**Rattus norvegicus phosphatidate phosphatase (Lpin3)**

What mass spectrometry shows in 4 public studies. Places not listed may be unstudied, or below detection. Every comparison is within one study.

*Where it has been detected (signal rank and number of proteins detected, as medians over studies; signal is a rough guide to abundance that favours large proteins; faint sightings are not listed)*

cultured neuronal cells  #520 of 6300 (1 study)
liver  #2200 of 4100 (1 study)
INS-1E cells  #5500 of 10000 (1 study)

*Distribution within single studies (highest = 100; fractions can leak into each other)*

fractions of INS-1E cells: cytoplasm 100, whole 29, nucleus 6, membranes 6

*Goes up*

membrane-enriched fraction of rat L6 myoblast cell line differentiated into myotubes | 7-day myotubes vs undifferentiated myoblasts | 1.7× (n=3)

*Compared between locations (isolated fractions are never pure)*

Rattus norvegicus INS-1E cells | cytoplasm vs total lysate | 2.7× higher (n=3)
Rattus norvegicus INS-1E cells | membrane fraction vs total lysate | 5.9× lower (n=3)